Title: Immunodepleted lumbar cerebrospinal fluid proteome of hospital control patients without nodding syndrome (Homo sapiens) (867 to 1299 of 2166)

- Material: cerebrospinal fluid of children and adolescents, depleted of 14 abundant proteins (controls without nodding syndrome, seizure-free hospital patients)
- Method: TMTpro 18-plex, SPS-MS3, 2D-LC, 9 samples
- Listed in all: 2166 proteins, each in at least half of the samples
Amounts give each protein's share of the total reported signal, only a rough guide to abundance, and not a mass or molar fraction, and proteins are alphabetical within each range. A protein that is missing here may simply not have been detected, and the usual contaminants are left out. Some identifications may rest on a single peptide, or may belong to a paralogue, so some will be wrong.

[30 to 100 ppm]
- A2ML1, Alpha-2-macroglobulin-like protein 1
- ABHD14A, Protein ABHD14A
- ACHE, Acetylcholinesterase
- ACTR2, Actin-related protein 2
- ACTR3, Actin-related protein 3
- ACVR1B, Activin receptor type-1B
- ACYP1, Acylphosphatase-1
- ACYP2, Acylphosphatase-2
- ADAM17, Disintegrin and metalloproteinase domain-containing protein 17
- ADCYAP1R1, Pituitary adenylate cyclase-activating polypeptide type I receptor
- ADGRA3, Adhesion G protein-coupled receptor A3
- ADGRB3, Adhesion G protein-coupled receptor B3
- ADIPOQ, Adiponectin
- ADM, Pro-adrenomedullin
- AKAP12, A-kinase anchor protein 12
- AMPH, Amphiphysin
- ANXA6, Annexin A6
- APOL1, Apolipoprotein L1
- APOM, Apolipoprotein M
- ARG1, Arginase-1
- ARHGDIA, Rho GDP-dissociation inhibitor 1
- ARSA, Arylsulfatase A
- ASPH, Aspartyl/asparaginyl beta-hydroxylase
- ATOX1, Copper transport protein ATOX1
- ATP1A1, Sodium/potassium-transporting ATPase subunit alpha-1
- AVP, Vasopressin-neurophysin 2-copeptin
- B4GALT1, Beta-1,4-galactosyltransferase 1
- BAMBI, BMP and activin membrane-bound inhibitor homolog
- BST1, ADP-ribosyl cyclase/cyclic ADP-ribose hydrolase 2
- CA3, Carbonic anhydrase 3
- CALU, Calumenin
- CAMP, Cathelicidin antimicrobial peptide
- CAST, Calpastatin
- CBR1, Carbonyl reductase [NADPH] 1
- CCK, Cholecystokinin
- CCT8, T-complex protein 1 subunit theta
- CD177, CD177 antigen
- CD27, CD27 antigen
- CD46, Membrane cofactor protein
- CD48, CD48 antigen
- CD74, HLA class II histocompatibility antigen gamma chain
- CD84, SLAM family member 5
- CDH15, Cadherin-15
- CDH7, Cadherin-7
- CDH9, Cadherin-9
- CEL, Bile salt-activated lipase
- CFHR5, Complement factor H-related protein 5
- CHID1, Chitinase domain-containing protein 1
- CHST3, Carbohydrate sulfotransferase 3
- CKB, Creatine kinase B-type
- CLIC1, Chloride intracellular channel protein 1
- COL11A1, Collagen alpha-1(XI) chain
- COL21A1, Collagen alpha-1(XXI) chain
- COL28A1, Collagen alpha-1(XXVIII) chain
- COL4A1, Collagen alpha-1(IV) chain
- COMP, Cartilage oligomeric matrix protein
- CPB1, Carboxypeptidase B
- CPN1, Carboxypeptidase N catalytic chain
- CPPED1, Serine/threonine-protein phosphatase CPPED1
- CRELD2, Protein disulfide isomerase CRELD2
- CRIM1, Cysteine-rich motor neuron 1 protein
- CRKL, Crk-like protein
- CST6, Cystatin-M
- DBH, Dopamine beta-hydroxylase
- DGCR2, Integral membrane protein DGCR2/IDD
- DNASE2, Deoxyribonuclease-2-alpha
- DPP3, Dipeptidyl peptidase 3
- DPYSL2, Dihydropyrimidinase-related protein 2
- DSC2, Desmocollin-2
- DYNLL2, Dynein light chain 2, cytoplasmic
- EFNA5, Ephrin-A5
- EGFLAM, Pikachurin
- EGFR, Epidermal growth factor receptor
- EIF4A1, Eukaryotic initiation factor 4A-I
- EIF5A, Eukaryotic translation initiation factor 5A-1
- ENG, Endoglin
- ENPP4, Bis(5'-adenosyl)-triphosphatase ENPP4
- ENTPD6, Ectonucleoside triphosphate diphosphohydrolase 6
- ERBB3, Receptor tyrosine-protein kinase erbB-3
- ESD, S-formylglutathione hydrolase
- FABP3, Fatty acid-binding protein, heart
- FAM20B, Glycosaminoglycan xylosylkinase
- FKBP1A, Peptidyl-prolyl cis-trans isomerase FKBP1A
- FKBP2, Peptidyl-prolyl cis-trans isomerase FKBP2
- FNDC1, Fibronectin type III domain-containing protein 1
- GABARAPL2, Gamma-aminobutyric acid receptor-associated protein-like 2
- GALNT18, Polypeptide N-acetylgalactosaminyltransferase 18
- GANAB, Neutral alpha-glucosidase AB
- GASK1B, Golgi-associated kinase 1B
- GFRA1, GDNF family receptor alpha-1
- GLUL, Glutamine synthetase
- GPNMB, Transmembrane glycoprotein NMB
- GPR180, Integral membrane protein GPR180
- GSDMA, Gasdermin-A
- HAPLN2, Hyaluronan and proteoglycan link protein 2
- HARS1, Histidine--tRNA ligase, cytoplasmic
- HDGF, Hepatoma-derived growth factor
- HEBP2, Heme-binding protein 2
- HLA-A, HLA class I histocompatibility antigen, A alpha chain
- HLA-C, HLA class I histocompatibility antigen, C alpha chain
- HLA-DPA1, HLA class II histocompatibility antigen, DP alpha 1 chain
- HNRNPA2B1, Heterogeneous nuclear ribonucleoproteins A2/B1
- HP, Haptoglobin
- HSPE1, 10 kDa heat shock protein, mitochondrial
- ICAM1, Intercellular adhesion molecule 1
- IDH1, Isocitrate dehydrogenase [NADP] cytoplasmic
- IGHG1, Immunoglobulin heavy constant gamma 1
- IL36G, Interleukin-36 gamma
- ISLR2, Immunoglobulin superfamily containing leucine-rich repeat protein 2
- IVL, Involucrin
- JAG1, Protein jagged-1
- JAML, Junctional adhesion molecule-like
- KARS1, Lysine--tRNA ligase
- KCTD12, BTB/POZ domain-containing protein KCTD12
- KIAA0319, Dyslexia-associated protein KIAA0319
- LAMA5, Laminin subunit alpha-5
- LAMC3, Laminin subunit gamma-3
- LAP3, Cytosol aminopeptidase
- LASP1, LIM and SH3 domain protein 1
- LDLR, Low-density lipoprotein receptor
- LGALS7, Galectin-7
- LHPP, Phospholysine phosphohistidine inorganic pyrophosphate phosphatase
- LMAN1, Protein ERGIC-53
- LPA, Apolipoprotein(a)
- LRP1B, Low-density lipoprotein receptor-related protein 1B
- LTBP3, Latent-transforming growth factor beta-binding protein 3
- LY75, Lymphocyte antigen 75
- MAN2B1, Lysosomal alpha-mannosidase
- MAP2, Microtubule-associated protein 2
- MAP4, Microtubule-associated protein 4
- MB, Myoglobin
- MBL2, Mannose-binding protein C
- MDH2, Malate dehydrogenase, mitochondrial
- MFAP4, Microfibril-associated glycoprotein 4
- MGAT2, Alpha-1,6-mannosyl-glycoprotein 2-beta-N-acetylglucosaminyltransferase
- MMRN1, Multimerin-1
- MNDA, Myeloid cell nuclear differentiation antigen
- MPZ, Myelin protein P0
- MXRA8, Matrix remodeling-associated protein 8
- MYL6, Myosin light polypeptide 6
- MYOC, Myocilin
- NAGA, Alpha-N-acetylgalactosaminidase
- NAMPT, Nicotinamide phosphoribosyltransferase
- NCL, Nucleolin
- NCSTN, Nicastrin
- NDRG2, Protein NDRG2
- NECTIN2, Nectin-2
- NEFL, Neurofilament light polypeptide
- NEU1, Sialidase-1
- NOTCH1, Neurogenic locus notch homolog protein 1
- NOTCH2NLB, Notch homolog 2 N-terminal-like protein B
- NPTN, Neuroplastin
- NTRK3, NT-3 growth factor receptor
- NUDC, Nuclear migration protein nudC
- NUDT5, ADP-sugar pyrophosphatase
- NUTF2, Nuclear transport factor 2
- NXPH3, Neurexophilin-3
- OLFM2, Noelin-2
- OLFML1, Olfactomedin-like protein 1
- OSCAR, Osteoclast-associated immunoglobulin-like receptor
- OTUB1, Ubiquitin thioesterase OTUB1
- PA2G4, Proliferation-associated protein 2G4
- PAPPA2, Pappalysin-2
- PCDH7, Protocadherin-7
- PCSK2, Neuroendocrine convertase 2
- PDGFB, Platelet-derived growth factor subunit B
- PGLS, 6-phosphogluconolactonase
- PGM2, Phosphopentomutase
- PLBD1, Phospholipase B-like 1
- PLD4, 5'-3' exonuclease PLD4
- PLEKHB1, Pleckstrin homology domain-containing family B member 1
- PLXNB1, Plexin-B1
- PLXNB3, Plexin-B3
- PLXND1, Plexin-D1
- POF1B, Protein POF1B
- PPT1, Palmitoyl-protein thioesterase 1
- PRDX3, Thioredoxin-dependent peroxide reductase, mitochondrial
- PRELP, Prolargin
- PREP, Prolyl endopeptidase
- PRSS23, Serine protease 23
- PSMA1, Proteasome subunit alpha type-1
- PSMA5, Proteasome subunit alpha type-5
- PSMA6, Proteasome subunit alpha type-6
- PSMA7, Proteasome subunit alpha type-7
- PSMB2, Proteasome subunit beta type-2
- PSME1, Proteasome activator complex subunit 1
- PSME2, Proteasome activator complex subunit 2
- PTK7, Inactive tyrosine-protein kinase 7
- PTPRJ, Receptor-type tyrosine-protein phosphatase eta
- PTPRT, Receptor-type tyrosine-protein phosphatase T
- PVR, Poliovirus receptor
- PXDN, Peroxidasin homolog
- RAN, GTP-binding nuclear protein Ran
- RCN2, Reticulocalbin-2
- RECK, Reversion-inducing cysteine-rich protein with Kazal motifs
- REG1A, Lithostathine-1-alpha
- REXO2, Oligoribonuclease, mitochondrial
- RIDA, 2-iminobutanoate/2-iminopropanoate deaminase
- RNF13, E3 ubiquitin-protein ligase RNF13
- RNH1, Ribonuclease inhibitor
- RPLP0, Large ribosomal subunit protein uL10
- RTN1, Reticulon-1
- RTN4RL1, Reticulon-4 receptor-like 1
- S100B, Protein S100-B
- S1PR1, Sphingosine 1-phosphate receptor 1
- SAA4, Serum amyloid A-4 protein
- SAMHD1, Deoxynucleoside triphosphate triphosphohydrolase SAMHD1
- SCN3B, Sodium channel regulatory subunit beta-3
- SCPEP1, Retinoid-inducible serine carboxypeptidase
- SDCBP, Syntenin-1
- SECTM1, Secreted and transmembrane protein 1
- SERPINB9, Serpin B9
- SERPINE1, Plasminogen activator inhibitor 1
- SET, Protein SET
- SFN, 14-3-3 protein sigma
- SIL1, Nucleotide exchange factor SIL1
- SLC38A6, Solute carrier family 38 member 6
- SLC39A10, Zinc transporter ZIP10
- SORCS3, VPS10 domain-containing receptor SorCS3
- SPINK1, Serine protease inhibitor Kazal-type 1
- SPON2, Spondin-2
- SPRING1, SREBP regulating gene protein
- SPTBN1, Spectrin beta chain, non-erythrocytic 1
- SRPX2, Sushi repeat-containing protein SRPX2
- ST6GALNAC1, Alpha-N-acetylgalactosaminide alpha-2,6-sialyltransferase 1
- ST8SIA5, Alpha-2,8-sialyltransferase 8E
- STAB1, Stabilin-1
- STC1, Stanniocalcin-1
- STIP1, Stress-induced-phosphoprotein 1
- SUB1, Activated RNA polymerase II transcriptional coactivator p15
- SV2B, Synaptic vesicle glycoprotein 2B
- TAFA1, Chemokine-like protein TAFA-1
- TAFA2, Chemokine-like protein TAFA-2
- TAGLN2, Transgelin-2
- TFRC, Transferrin receptor protein 1
- THSD7A, Thrombospondin type-1 domain-containing protein 7A
- TIMP4, Metalloproteinase inhibitor 4
- TMEM132B, Transmembrane protein 132B
- TMEM132E, Transmembrane protein 132E
- TNFRSF1A, Tumor necrosis factor receptor superfamily member 1A
- TNFRSF1B, Tumor necrosis factor receptor superfamily member 1B
- TPM4, Tropomyosin alpha-4 chain
- TWF2, Twinfilin-2
- TXNDC5, Thioredoxin domain-containing protein 5
- TYMP, Thymidine phosphorylase
- UBE2D3, Ubiquitin-conjugating enzyme E2 D3
- UBE2V1, Ubiquitin-conjugating enzyme E2 variant 1
- UCHL1, Ubiquitin carboxyl-terminal hydrolase isozyme L1
- VIP, VIP peptides
- VIT, Vitrin
- VNN1, Pantetheinase
- VWC2, Brorin

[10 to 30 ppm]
- ADAMTS1, A disintegrin and metalloproteinase with thrombospondin motifs 1
- ADAMTS2, A disintegrin and metalloproteinase with thrombospondin motifs 2
- ADAMTS4, A disintegrin and metalloproteinase with thrombospondin motifs 4
- ADGRB1, Adhesion G protein-coupled receptor B1
- ADGRL2, Adhesion G protein-coupled receptor L2
- AIF1, Allograft inflammatory factor 1
- AJAP1, Adherens junction-associated protein 1
- AK2, Adenylate kinase 2, mitochondrial
- ALDH1A1, Aldehyde dehydrogenase 1A1
- ALDH9A1, 4-trimethylaminobutyraldehyde dehydrogenase
- ALDOB, Fructose-bisphosphate aldolase B
- ANGPTL1, Angiopoietin-related protein 1
- ANTXR1, Anthrax toxin receptor 1
- AOC3, Amine oxidase [copper-containing] 3
- APOC2, Apolipoprotein C-II
- ATRNL1, Attractin-like protein 1
- BMPR2, Bone morphogenetic protein receptor type-2
- BOC, Brother of CDO
- BPI, Bactericidal permeability-increasing protein
- C1QL1, C1q-related factor
- C1QL2, Complement C1q-like protein 2
- C1QTNF4, Complement C1q tumor necrosis factor-related protein 4
- C4orf54, Uncharacterized protein C4orf54
- CA11, Carbonic anhydrase-related protein 11
- CAMK2A, Calcium/calmodulin-dependent protein kinase type II subunit alpha
- CAPN1, Calpain-1 catalytic subunit
- CD209, CD209 antigen
- CD276, CD276 antigen
- CD320, CD320 antigen
- CD58, Lymphocyte function-associated antigen 3
- CDC37, Hsp90 co-chaperone Cdc37
- CDH10, Cadherin-10
- CHST12, Carbohydrate sulfotransferase 12
- CHST8, Carbohydrate sulfotransferase 8
- CLEC11A, C-type lectin domain family 11 member A
- CNDP2, Cytosolic non-specific dipeptidase
- CNPY2, Protein canopy homolog 2
- CNTN5, Contactin-5
- COLEC11, Collectin-11
- CPD, Carboxypeptidase D
- CPLX2, Complexin-2
- CPXM1, Probable carboxypeptidase X1
- CRB2, Protein crumbs homolog 2
- CRIP1, Cysteine-rich protein 1
- CTSA, Lysosomal protective protein
- CTSG, Cathepsin G
- CXCL10, C-X-C motif chemokine 10
- DDB1, DNA damage-binding protein 1
- DIPK2B, Divergent protein kinase domain 2B
- DNAJB2, DnaJ homolog subfamily B member 2
- DNM1, Dynamin-1
- DPP10, Inactive dipeptidyl peptidase 10
- DPT, Dermatopontin
- DSTN, Destrin
- ECI1, Enoyl-CoA delta isomerase 1, mitochondrial
- EFCAB14, EF-hand calcium-binding domain-containing protein 14
- EFEMP2, EGF-containing fibulin-like extracellular matrix protein 2
- EFHD2, EF-hand domain-containing protein D2
- EPHA10, Ephrin type-A receptor 10
- EPHB2, Ephrin type-B receptor 2
- EPPK1, Epiplakin
- ERAP2, Endoplasmic reticulum aminopeptidase 2
- ERP29, Endoplasmic reticulum resident protein 29
- ERP44, Endoplasmic reticulum resident protein 44
- EVL, Ena/VASP-like protein
- FAT1, Protocadherin Fat 1
- FBLN7, Fibulin-7
- FCGR3A, Low affinity immunoglobulin gamma Fc region receptor III-A
- FDPS, Farnesyl pyrophosphate synthase
- FIBIN, Fin bud initiation factor homolog
- FKBP4, Peptidyl-prolyl cis-trans isomerase FKBP4
- FXYD1, Phospholemman
- FXYD6, FXYD domain-containing ion transport regulator 6
- GABARAP, Gamma-aminobutyric acid receptor-associated protein
- GALNT17, Polypeptide N-acetylgalactosaminyltransferase 17
- GALNT5, Polypeptide N-acetylgalactosaminyltransferase 5
- GBA1, Lysosomal acid glucosylceramidase
- GFRA3, GDNF family receptor alpha-3
- GLA, Alpha-galactosidase A
- GLRX, Glutaredoxin-1
- GMFB, Glia maturation factor beta
- HCLS1, Hematopoietic lineage cell-specific protein
- HNRNPD, Heterogeneous nuclear ribonucleoprotein D0
- HNRNPK, Heterogeneous nuclear ribonucleoprotein K
- HNRNPR, Heterogeneous nuclear ribonucleoprotein R
- HSPA4, Heat shock 70 kDa protein 4
- IFI30, Gamma-interferon-inducible lysosomal thiol reductase
- IFNAR2, Interferon alpha/beta receptor 2
- IGLL5, Immunoglobulin lambda-like polypeptide 5
- IGLV3-1, Immunoglobulin lambda variable 3-1
- IGLV3-21, Immunoglobulin lambda variable 3-21
- IL18BP, Interleukin-18-binding protein
- IL6R, Interleukin-6 receptor subunit alpha
- ILF3, Interleukin enhancer-binding factor 3
- ISG15, Ubiquitin-like protein ISG15
- ITGB1, Integrin beta-1
- KDR, Vascular endothelial growth factor receptor 2
- KHSRP, Far upstream element-binding protein 2
- KIAA0319L, Dyslexia-associated protein KIAA0319-like protein
- KIF20B, Kinesin-like protein KIF20B
- LDLRAD3, Low-density lipoprotein receptor class A domain-containing protein 3
- LFNG, Beta-1,3-N-acetylglucosaminyltransferase lunatic fringe
- LGI1, Leucine-rich glioma-inactivated protein 1
- LILRA3, Leukocyte immunoglobulin-like receptor subfamily A member 3
- LILRB4, Leukocyte immunoglobulin-like receptor subfamily B member 4
- LMNB2, Lamin-B2
- LRRTM2, Leucine-rich repeat transmembrane neuronal protein 2
- MAN1A2, Mannosyl-oligosaccharide 1,2-alpha-mannosidase IB
- MAPT, Microtubule-associated protein tau
- MDK, Midkine
- MEPE, Matrix extracellular phosphoglycoprotein
- METRNL, Meteorin-like protein
- MFAP5, Microfibrillar-associated protein 5
- MGAT5, Alpha-1,6-mannosylglycoprotein 6-beta-N-acetylglucosaminyltransferase A
- MUCL1, Mucin-like protein 1
- MXRA7, Matrix-remodeling-associated protein 7
- MYL12B, Myosin regulatory light chain 12B
- MYRF, Myelin regulatory factor
- NACA, Nascent polypeptide-associated complex subunit alpha, muscle-specific form
- NGFR, Tumor necrosis factor receptor superfamily member 16
- NPM1, Nucleophosmin
- NQO2, Ribosyldihydronicotinamide dehydrogenase [quinone]
- PAFAH1B1, Platelet-activating factor acetylhydrolase IB subunit beta
- PALM, Paralemmin-1
- PAMR1, Inactive serine protease PAMR1
- PCDH8, Protocadherin-8
- PCDHGC5, Protocadherin gamma-C5
- PCYOX1, Prenylcysteine oxidase 1
- PGM1, Phosphoglucomutase-1
- PLA2R1, Secretory phospholipase A2 receptor
- PLAUR, Urokinase plasminogen activator surface receptor
- PMCH, Pro-MCH
- PNN, Pinin
- PODN, Podocan
- POSTN, Periostin
- PRDX5, Peroxiredoxin-5, mitochondrial
- PRKAR1A, cAMP-dependent protein kinase type I-alpha regulatory subunit
- PSMA4, Proteasome subunit alpha type-4
- PSMD3, 26S proteasome non-ATPase regulatory subunit 3
- PTBP1, Polypyrimidine tract-binding protein 1
- QPCT, Glutaminyl-peptide cyclotransferase
- RAB7A, Ras-related protein Rab-7a
- RCSD1, CapZ-interacting protein
- REG3A, Regenerating islet-derived protein 3-alpha
- RHOA, Transforming protein RhoA
- RNPEP, Aminopeptidase B
- RPLP2, Large ribosomal subunit protein P2
- RPS3, Small ribosomal subunit protein uS3
- S100A10, Protein S100-A10
- S100A13, Protein S100-A13
- S100P, Protein S100-P
- SCN2B, Sodium channel regulatory subunit beta-2
- SEL1L, Protein sel-1 homolog 1
- SEMA4A, Semaphorin-4A
- SLC12A2, Solute carrier family 12 member 2
- SLC1A2, Excitatory amino acid transporter 2
- SLC8A2, Sodium/calcium exchanger 2
- SLITRK5, SLIT and NTRK-like protein 5
- SMPDL3B, Acid sphingomyelinase-like phosphodiesterase 3b
- ST8SIA4, CMP-N-acetylneuraminate-poly-alpha-2,8-sialyltransferase
- STX1B, Syntaxin-1B
- SUCO, SUN domain-containing ossification factor
- SUMF2, Inactive C-alpha-formylglycine-generating enzyme 2
- SV2C, Synaptic vesicle glycoprotein 2C
- SVEP1, Sushi, von Willebrand factor type A, EGF and pentraxin domain-containing protein 1
- TCN1, Transcobalamin-1
- TGFB2, Transforming growth factor beta-2 proprotein
- TGFBR2, TGF-beta receptor type-2
- TM9SF3, Transmembrane 9 superfamily member 3
- TMED4, Transmembrane emp24 domain-containing protein 4
- TMEM248, Transmembrane protein 248
- TMEM25, Transmembrane protein 25
- TMEM59L, Transmembrane protein 59-like
- TPM2, Tropomyosin beta chain
- TPM3, Tropomyosin alpha-3 chain
- TXNRD1, Thioredoxin reductase 1, cytoplasmic
- UBA1, Ubiquitin-like modifier-activating enzyme 1
- UBQLN2, Ubiquilin-2
- UGP2, UTP--glucose-1-phosphate uridylyltransferase
- USP14, Ubiquitin carboxyl-terminal hydrolase 14
- WARS1, Tryptophan--tRNA ligase, cytoplasmic